**NDUFB2 – NADH dehydrogenase (ubiquinone) 1 beta subcomplex, 2, 8kDa, Sus scrofa**

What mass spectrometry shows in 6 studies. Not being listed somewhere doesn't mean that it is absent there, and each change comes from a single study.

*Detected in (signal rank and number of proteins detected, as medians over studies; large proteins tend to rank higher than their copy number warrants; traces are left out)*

- sperm — #570 of 1800 (1 study)
- liver — #1300 of 5600 (1 study)
- right atrium — #1800 of 5200 (1 study)
- sperm — #1100 of 1700 (1 study)
- right ventricle — #2100 of 5000 (1 study)
- cerebral cortex — #2200 of 4600 (1 study)
- caudate nucleus — #2400 of 5100 (1 study)
- left atrium — #2500 of 5200 (1 study)
- left ventricle — #2500 of 5000 (1 study)
- proximal colon — #2400 of 3500 (1 study)